## PTPRF Receptor-type tyrosine-protein phosphatase F, Homo sapiens (entries 1 to 277 of 831)

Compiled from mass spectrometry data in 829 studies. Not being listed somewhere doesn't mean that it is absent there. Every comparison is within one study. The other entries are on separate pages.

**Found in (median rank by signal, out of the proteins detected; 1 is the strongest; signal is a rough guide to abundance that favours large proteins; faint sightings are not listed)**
HBLAK cells — no. 86 of 2400 (1 study)
COR-L24 cells — no. 200 of 8500 (1 study)
NCI-H1568 cells — no. 290 of 7200 (1 study)
breast milk — no. 64 of 270 (2 studies, 54 to 74)
N/TERT-1 keratinocytes — no. 370 of 6900 (1 study)
D283 Med cells — no. 490 of 9600 (1 study)
alveoli — no. 230 of 1400 (1 study)
A549-ACE2 cells (Homo sapiens with Severe acute respiratory syndrome-related coronavirus) — no. 500 of 5700 (1 study)
KYSE-270 cells — no. 640 of 8300 (1 study)
MCF7-TR cells — no. 410 of 3100 (1 study)
urothelial cells — no. 650 of 7500 (1 study)
urothelial cells (Homo sapiens with BK polyomavirus) — no. 700 of 7500 (1 study)
hCMEC/D3 cells — no. 470 of 3200 (1 study)
LNCaP AI cells — no. 710 of 6700 (1 study)
placenta barrier model — no. 770 of 7000 (1 study)
small airway — no. 480 of 2600 (1 study)
LM2 cells — no. 850 of 7400 (1 study)
OECM-1 cells — no. 820 of 6700 (1 study)
induced hepatocytes — no. 780 of 5900 (1 study)
intestine — no. 550 of 2600 (1 study)
H226 cells — no. 620 of 3100 (1 study)
intestinal organoid monolayers (Homo sapiens with microbial community) — no. 880 of 6300 (1 study)
OCI-AML3 cells — no. 730 of 4300 (1 study)
Ewing sarcoma cells — no. 960 of 7300 (1 study)
proximal tubular epithelial cells — no. 910 of 6400 (1 study)
mammary xenograft tumor (Homo sapiens with Mus musculus) — no. 1000 of 8100 (1 study)
Hep3B2.1-7 cells — no. 960 of 6600 (1 study)
Huh7 cells (Homo sapiens with SARS coronavirus) — no. 960 of 6500 (1 study)
epithelium overlying fibroblastic foci — no. 610 of 2500 (1 study)
cerebrospinal fluid — no. 380 of 920 (17 studies, middle half 320 to 490)
bile — no. 560 of 2000 (2 studies, 390 to 720)
semen — no. 350 of 720 (1 study)
endothelial cells — no. 860 of 4300 (1 study)
iPSC-derived neuronal cells — no. 1200 of 7600 (1 study)
bronchial epithelial cells (Homo sapiens with Severe acute respiratory syndrome-related coronavirus) — no. 990 of 5400 (1 study)
SW1710 cells — no. 680 of 2500 (1 study)
prefrontal cortex — no. 1300 of 8500 (1 study)
blood plasma — no. 350 of 610 (10 studies, middle half 220 to 560)
Huh7 cells (Homo sapiens with Severe acute respiratory syndrome coronavirus 2) — no. 1200 of 7600 (1 study)
prostate tumor orthograft (Homo sapiens with Mus musculus) — no. 780 of 3000 (1 study)
cortical organoids — no. 1000 of 4900 (3 studies, 570 to 1200)
blood serum — no. 310 of 450 (1 study)
retinal pigment epithelium — no. 1300 of 7100 (1 study)
THP-1 cells — no. 1200 of 6000 (10 studies, middle half 790 to 2900)
VCaP cells — no. 1300 of 7100 (1 study)
iPSC-derived neural cells — no. 1400 of 8300 (1 study)
choroid plexus organoids — no. 1200 of 6300 (1 study)
BT40 cells — no. 1000 of 4600 (1 study)
SU.86.86 cells — no. 1400 of 7900 (1 study)
NCI-H660 cells — no. 1500 of 9500 (1 study)
UPMM2 cells — no. 860 of 3000 (1 study)
A549-hACE2 cells — no. 1300 of 6700 (1 study)
hepatocyte spheroids — no. 960 of 3700 (1 study)
inner limiting membrane — no. 410 of 670 (1 study)
perirhinal cortex — no. 1100 of 4900 (1 study)
tumor — no. 1300 of 6200 (1 study)
HFE145 cells — no. 820 of 2400 (1 study)
A549-hACE2 cells (Homo sapiens with Severe acute respiratory syndrome coronavirus 2) — no. 1400 of 6700 (1 study)
Ishikawa cells — no. 1400 of 6800 (1 study)
MIA PaCa-2 cells — no. 1400 of 6100 (9 studies, middle half 1200 to 1500)
renal proximal tubular epithelial cells — no. 1500 of 7500 (1 study)
aqueous humor — no. 680 of 1500 (2 studies, 650 to 720)
1321N1 cells — no. 1900 of 11000 (1 study)
BT-20 cells — no. 1400 of 6000 (2 studies, 720 to 2100)
neural stem cell spheroids — no. 950 of 2600 (1 study)
KBM-7 cells — no. 1600 of 7500 (1 study)
293T cells (Homo sapiens with Severe acute respiratory syndrome coronavirus 2) — no. 1600 of 7600 (1 study)
DKFZ-BT40 cells — no. 1400 of 5600 (1 study)
striatum — no. 550 of 840 (1 study)
Panc 10.05 cells — no. 1400 of 5500 (1 study)
HBEC3-KT cells — no. 1300 of 4600 (1 study)
MDA-MB-468 cells — no. 1400 of 5600 (5 studies, 260 to 2000)
A549 cells (Homo sapiens with Simian adenovirus Y25 with Severe acute respiratory syndrome coronavirus 2) — no. 1500 of 6400 (1 study)
Huh7 cells (Homo sapiens with MERS coronavirus) — no. 1600 of 6900 (1 study)
cerebral organoids — no. 1500 of 6500 (6 studies, 700 to 2200)
ARPE-19 cells — no. 1800 of 8300 (1 study)
bronchial epithelial cells — no. 1300 of 4600 (2 studies, 810 to 1800)
bronchial epithelial cells (Homo sapiens with Severe acute respiratory syndrome coronavirus 2) — no. 1400 of 5400 (1 study)
naive pluripotent stem cells — no. 1300 of 4300 (1 study)
blood — no. 610 of 950 (1 study)
renal proximal tubular epithelial cells (Homo sapiens with BK polyomavirus) — no. 1700 of 7500 (1 study)
NALM-6 cells — no. 1800 of 8100 (1 study)
gastric cancer cell lines — no. 1700 of 7500 (1 study)
BT-474 cells — no. 1600 of 5800 (4 studies, 680 to 2500)
breast — no. 1600 of 5900 (3 studies, 1500 to 4400)
kidney tubular epithelial cells — no. 2000 of 9200 (1 study)
amniotic fluid — no. 860 of 1700 (2 studies, 740 to 980)
embryo — no. 710 of 1200 (1 study)
SCaBER cells — no. 1500 of 5400 (1 study)
medulloblastoma tumor — no. 1900 of 8300 (1 study)
urine — no. 880 of 1700 (6 studies, 560 to 1500)
Huh7 cells — no. 1800 of 7400 (9 studies, middle half 940 to 2900)
mammary epithelial and breast cancer cell lines — no. 1400 of 4300 (1 study)
white matter — no. 1500 of 5200 (2 studies, 1200 to 1900)
HPAC cells — no. 1700 of 6100 (1 study)
SCC13 cells — no. 1400 of 4400 (1 study)
brain organoids (Homo sapiens with Oropouche virus) — no. 1600 of 5200 (1 study)
A-498 cells — no. 1600 of 5300 (2 studies, 990 to 2200)
KM12 cells — no. 1600 of 5500 (2 studies, 1500 to 1700)
SNU-423 cells — no. 1800 of 6600 (1 study)
UMRC-2 cells — no. 1100 of 2400 (1 study)
EA.hy926 cells — no. 1900 of 7900 (2 studies, 1800 to 2100)
MEL202 R625G-DEG cells — no. 1900 of 7900 (1 study)
LP-1 cells — no. 2000 of 8100 (1 study)
iPSC-derived cortical neurons — no. 1600 of 5500 (2 studies, 820 to 2400)
A673 cells — no. 1700 of 5900 (2 studies, 800 to 2600)
LS180 cells — no. 2300 of 11000 (1 study)
ovarian tumor — no. 1900 of 7300 (3 studies, 1500 to 2800)
tear fluid — no. 1200 of 3000 (5 studies, 740 to 2000)
GP2d cells — no. 1700 of 6200 (1 study)
liver spheroids — no. 1700 of 5900 (1 study)
trophoblast stem cells — no. 1600 of 5200 (2 studies, 720 to 2500)
DU145 cells — no. 1800 of 6200 (2 studies, 1700 to 1800)
iPSC-derived retinal pigment epithelium — no. 1900 of 7600 (1 study)
LNCaP cells — no. 1600 of 5000 (8 studies, middle half 1200 to 1800)
HPDE cells — no. 1100 of 2500 (1 study)
maternal-fetal contact region — no. 790 of 1200 (1 study)
organotypic epidermis — no. 1900 of 6700 (1 study)
UPMM3 cells — no. 1300 of 3200 (1 study)
kidney cortex — no. 1800 of 6200 (1 study)
QBI-293 cells — no. 1900 of 7000 (1 study)
epidermal keratinocytes — no. 1300 of 3400 (2 studies, 850 to 1800)
rectal cancer — no. 1500 of 4000 (1 study)
T47D cells — no. 1500 of 4300 (8 studies, middle half 1300 to 1900)
T-REx-293 cells — no. 2200 of 8900 (1 study)
MCF-7 cells — no. 1600 of 5000 (27 studies, middle half 970 to 2100)
293T cells — no. 1700 of 5400 (2 studies, 1600 to 1800)
colon submucosa/wall — no. 1300 of 3000 (1 study)
intestinal epithelial cell monolayers — no. 1700 of 5500 (1 study)
THP-1 cells (Homo sapiens with Semliki Forest virus) — no. 1700 of 4900 (1 study)
bladder cancer cell lines — no. 1600 of 4900 (1 study)
A1847 cells — no. 1600 of 4400 (1 study)
TT cells — no. 2200 of 8100 (1 study)
pheochromocytoma cells — no. 1400 of 3600 (1 study)
midbrain organoids — no. 1600 of 4400 (2 studies, 1500 to 1700)
blood outgrowth endothelial cells — no. 2200 of 8300 (1 study)
colon goblet cells — no. 2000 of 6800 (1 study)
SK-BR-3 cells — no. 1800 of 5700 (2 studies, 740 to 3000)
Ewing sarcoma xenograft tumors (Homo sapiens with Mus musculus) — no. 1800 of 5600 (1 study)
KM12SM cells — no. 2000 of 6700 (1 study)
OPM-2 cells — no. 2300 of 8100 (1 study)
A549-ACE2 cells (Homo sapiens with Severe acute respiratory syndrome coronavirus 2) — no. 1900 of 6000 (2 studies, 480 to 3400)
LN-229 cells — no. 1300 of 2900 (1 study)
Merkel cell carcinoma xenograft tumor (Homo sapiens with Mus musculus) — no. 2600 of 11000 (1 study)
honeycomb cyst airway — no. 1500 of 3500 (1 study)
TIG-3 cells — no. 2100 of 6700 (1 study)
prostate cancer organoids — no. 2100 of 7100 (1 study)
OVCAR-8 cells — no. 2100 of 6300 (2 studies, 820 to 3300)
lung — no. 2400 of 8800 (3 studies, 1600 to 3100)
JJN-3 cells — no. 2400 of 8400 (1 study)
MCF10A cells — no. 2200 of 7200 (5 studies, 1800 to 4200)
pancreatic cancer cells — no. 2200 of 7000 (2 studies, 1000 to 3300)
breast tumor — no. 1600 of 3700 (6 studies, 450 to 2100)
bronchoalveolar lavage fluid — no. 1100 of 1900 (2 studies, 1100 to 1200)
skull — no. 1500 of 3300 (1 study)
NCI-H292 cells — no. 1200 of 2000 (1 study)
occipital cortex — no. 1600 of 3800 (1 study)
kidney tubulointerstitium — no. 2200 of 6800 (1 study)
colon organoids — no. 1900 of 5400 (2 studies, 1500 to 2400)
patient-derived tumoroids — no. 2200 of 6600 (1 study)
giant cell tumor of bone cells — no. 2200 of 7000 (1 study)
SKOV3-IP1 cells — no. 2100 of 6300 (1 study)
prostate cancer cells — no. 2500 of 8400 (2 studies, 2000 to 3000)
CuFi-5 cells — no. 1600 of 3700 (1 study)
gingival fibroblasts (Homo sapiens with Human alphaherpesvirus 1) — no. 1900 of 5200 (1 study)
DLD-1 cells — no. 2200 of 6600 (5 studies, 1200 to 4900)
MelJuSo cells — no. 2200 of 6700 (1 study)
skin — no. 2000 of 5200 (3 studies, 1800 to 2900)
LX-2 cells — no. 2300 of 7300 (2 studies, 1900 to 2700)
surgical drain fluid — no. 1100 of 1700 (1 study)
92-1 cells — no. 1500 of 2900 (1 study)
temporal cortex — no. 1900 of 4800 (2 studies, 1800 to 2000)
endothelial colony forming cells — no. 2500 of 8300 (1 study)
HT-1080 cells — no. 2600 of 8500 (2 studies, 2400 to 2700)
hepatocyte-like cells — no. 1600 of 3300 (1 study)
placenta — no. 1300 of 2100 (2 studies, 1100 to 1400)
esophagus — no. 1900 of 4600 (4 studies, 1100 to 3200)
BT-549 cells — no. 2300 of 7000 (3 studies, 1200 to 2400)
MDA-MB-231-LM2 cells — no. 2100 of 5600 (1 study)
cerebral cortex — no. 2100 of 5600 (3 studies, 240 to 2300)
high-grade glioma — no. 1700 of 3500 (2 studies, 1600 to 1700)
HUVEC-CS cells — no. 2200 of 5900 (1 study)
MD55A3 cells — no. 2500 of 7700 (1 study)
H1299 cells — no. 2400 of 7300 (3 studies, 220 to 3400)
synovial membrane — no. 2400 of 7000 (1 study)
U2OS cells — no. 2300 of 6600 (12 studies, middle half 2100 to 2800)
brain — no. 2100 of 5100 (3 studies, 1800 to 2900)
PEO1 cells — no. 2300 of 6300 (1 study)
cervical squamous cell carcinoma cells — no. 2300 of 6300 (1 study)
visceral adipose tissue — no. 1400 of 2300 (1 study)
embryonic stem cells — no. 2500 of 7200 (5 studies, 1800 to 4900)
HAP1 cells — no. 2500 of 7100 (10 studies, middle half 1900 to 3100)
3D bone model — no. 1700 of 3300 (1 study)
H1975 cells — no. 1600 of 3000 (1 study)
premotor cortex — no. 1800 of 3700 (1 study)
kidney tubules — no. 2100 of 5000 (1 study)
ACH-3P cells — no. 1500 of 2600 (1 study)
KM12L4a cells — no. 2200 of 5600 (1 study)
KURAMOCHI cells — no. 2200 of 5100 (1 study)
thoracic aorta — no. 2500 of 6800 (1 study)
osteosarcoma cells — no. 2600 of 7100 (1 study)
N/TERT keratinocytes — no. 2100 of 4700 (1 study)
subcutaneous adipose tissue — no. 1900 of 3900 (2 studies, 1400 to 2400)
MFM223 and MDA-MB-231 cells — no. 2500 of 6900 (1 study)
MDA-MB-231 cells — no. 2400 of 6300 (12 studies, middle half 1900 to 2800)
HEK293 cells — no. 2500 of 6500 (34 studies, middle half 2000 to 3000)
temporal lobe — no. 1900 of 3800 (1 study)
HT-29 cells — no. 2800 of 8300 (4 studies, 2400 to 3300)
Calu-3 cells (Homo sapiens with Severe acute respiratory syndrome coronavirus 2) — no. 2700 of 7400 (4 studies, 1300 to 3900)
SCC-25 cells — no. 1800 of 3300 (1 study)
induced pluripotent stem cells — no. 2700 of 7700 (15 studies, middle half 2100 to 3300)
NT2-D1 cells — no. 2200 of 4800 (1 study)
neural stem cells — no. 2900 of 8400 (2 studies, 1700 to 4000)
BxPC-3 cells — no. 1800 of 3300 (3 studies, 1300 to 1800)
A431 cells — no. 2800 of 8000 (2 studies, 1700 to 3900)
iPSC-derived neurons — no. 2800 of 7500 (4 studies, 2200 to 4200)
OE33 cells — no. 2300 of 5500 (1 study)
enteroids — no. 2500 of 6300 (1 study)
HGEK-16 gingival keratinocytes (Homo sapiens with Aggregatibacter aphrophilus with Aggregatibacter actinomycetemcomitans) — no. 1800 of 3300 (1 study)
A549-ACE2 cells — no. 2400 of 5700 (3 studies, 560 to 3100)
Capan-2 cells — no. 1900 of 3700 (2 studies, 1700 to 2200)
colorectal tumor — no. 2500 of 6100 (3 studies, 360 to 4400)
A549 cells — no. 2700 of 6900 (21 studies, middle half 2100 to 3100)
Hs 578T cells — no. 2400 of 5600 (2 studies, 2200 to 2700)
SUM159PT cells — no. 2500 of 6000 (4 studies, 1500 to 3600)
1BR3-hTERT cells — no. 2800 of 7400 (1 study)
parietal cortex — no. 2000 of 3700 (1 study)
HGEK-16 gingival keratinocytes — no. 1800 of 3100 (1 study)
MKN45 cells — no. 1600 of 2400 (1 study)
pancreatic neuroendocrine neoplasm — no. 2700 of 7000 (1 study)
Flp-In 293 cells — no. 2900 of 7700 (1 study)
JHOC-5 cells — no. 2700 of 6900 (2 studies, 2000 to 3400)
olfactory bulb — no. 1800 of 3000 (2 studies, 1700 to 1900)
ovarian carcinoma — no. 2200 of 4400 (1 study)
hepatic progenitor cells — no. 1900 of 3400 (1 study)
metastatic pancreatic ductal adenocarcinoma tumor — no. 2800 of 7000 (1 study)
MCF7 and T47D cells — no. 2900 of 7400 (1 study)
entorhinal cortex — no. 2300 of 4800 (1 study)
SK-OV-3 cells — no. 2300 of 4900 (2 studies, 1800 to 2900)
medulloblastoma — no. 2900 of 7700 (2 studies, 1900 to 4000)
CaOV3 cells — no. 2400 of 5000 (1 study)
HEK293T cells — no. 2700 of 6300 (28 studies, middle half 2200 to 3300)
iPSC-derived cardiac cells — no. 2800 of 6800 (1 study)
cardiac endothelial cells — no. 3100 of 8400 (1 study)
head and neck squamous cell carcinoma tumor — no. 3200 of 9200 (1 study)
epidermis — no. 1700 of 2600 (1 study)
limbal epithelial stem cells — no. 2200 of 4100 (1 study)
iPS cells — no. 2900 of 7100 (2 studies, 2000 to 3700)
SK-MEL-28 cells — no. 3500 of 11000 (1 study)
HepG2 cells — no. 2800 of 7000 (16 studies, middle half 2300 to 3400)
VM-Cub-1 cells — no. 1700 of 2400 (1 study)
22Rv1 cells — no. 2600 of 6000 (5 studies, 1500 to 4100)
ECRF24 cells — no. 2000 of 3300 (1 study)
GAMG cells — no. 2900 of 7000 (2 studies, 2400 to 3300)
hepatocytes — no. 2300 of 4500 (3 studies, 720 to 3300)
stem cell-derived islets — no. 2400 of 4700 (1 study)
embryoid bodies — no. 2900 of 7200 (1 study)
pancreas — no. 2700 of 6300 (2 studies, 2300 to 3200)
KM12C cells — no. 2800 of 6800 (1 study)
HCT116 cells — no. 2800 of 6700 (19 studies, middle half 2200 to 3300)
IMR-90 cells — no. 3000 of 7500 (1 study)
HFFF-TERT fibroblasts (Homo sapiens with human cytomegalovirus) — no. 2600 of 5800 (1 study)
oral squamous cell carcinoma — no. 2400 of 4600 (1 study)
pancreatic cancer cell lines — no. 2100 of 3500 (1 study)
C-28/I2 cells — no. 2200 of 3800 (1 study)
colorectal cancer organoids — no. 2800 of 6300 (2 studies, 2500 to 3100)
A549 cells (Homo sapiens with Human adenovirus C serotype 5) — no. 2600 of 5600 (1 study)
SNU-C5 cells — no. 3100 of 8000 (1 study)
SNU-C5 cells (Homo sapiens with Escherichia coli) — no. 3400 of 9100 (1 study)
A375 cells — no. 2800 of 6200 (8 studies, middle half 2600 to 3300)
sperm — no. 2200 of 3800 (2 studies, 1100 to 3200)
iPSC-derived dopaminergic neurons — no. 3300 of 8800 (1 study)
craniopharyngioma — no. 2100 of 3600 (1 study)
liver — no. 2600 of 5200 (10 studies, middle half 2300 to 3000)
PC-3 cells — no. 2900 of 6600 (6 studies, 760 to 4900)
HD-MB03 cells — no. 2300 of 4300 (2 studies, 2300 to 2400)
fibroblasts — no. 3100 of 7500 (2 studies, 3000 to 3200)